# VIT_18s0001g11710 33 kDa subunit of oxygen evolving system of photosystem II in Vitis vinifera

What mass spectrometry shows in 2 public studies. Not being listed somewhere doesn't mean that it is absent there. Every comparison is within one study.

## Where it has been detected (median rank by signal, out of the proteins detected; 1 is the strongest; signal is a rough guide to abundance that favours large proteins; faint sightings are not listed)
  leaf | rank 41 of 2900 (1 study)
  leaf (Vitis vinifera with Grapevine red blotch virus) | rank 52 of 3000 (1 study)
  young leaf | rank 55 of 2400 (1 study)
  young leaf (Vitis vinifera with Grapevine red blotch virus) | rank 59 of 2400 (1 study)
  leaf petiole | rank 110 of 3900 (1 study)
  leaf petiole (Vitis vinifera with Grapevine red blotch virus) | rank 120 of 4000 (1 study)
  berry mesocarp | rank 420 of 1400 (1 study)

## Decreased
  veraison vs pre-veraison [berry mesocarp of Niagara Rosada grapevine]: 4.5× (n=3)
  post-veraison vs pre-veraison [berry mesocarp of Niagara Rosada grapevine]: 9.4× (n=3)
  post-veraison vs veraison [berry mesocarp of Niagara Rosada grapevine]: 2× (n=3)